Cep120, Centrosomal protein 120 in Rattus norvegicus

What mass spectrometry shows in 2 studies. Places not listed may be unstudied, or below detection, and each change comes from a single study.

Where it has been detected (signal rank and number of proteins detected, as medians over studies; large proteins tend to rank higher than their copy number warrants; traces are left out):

- primitive heart tube: no. 4300 of 7100 (1 study)
- heart primordium: no. 4700 of 7200 (1 study)

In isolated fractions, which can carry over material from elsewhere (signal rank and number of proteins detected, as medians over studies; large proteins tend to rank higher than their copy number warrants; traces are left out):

- INS-1E cells, nucleus: no. 2600 of 9300 (1 study)

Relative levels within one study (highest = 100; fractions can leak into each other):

- fractions of INS-1E cells: nucleus 100, whole 8, cytoplasm 6, membranes 5

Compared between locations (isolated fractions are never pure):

- nucleus vs total lysate, in Rattus norvegicus INS-1E cells: 13-fold higher (n=3)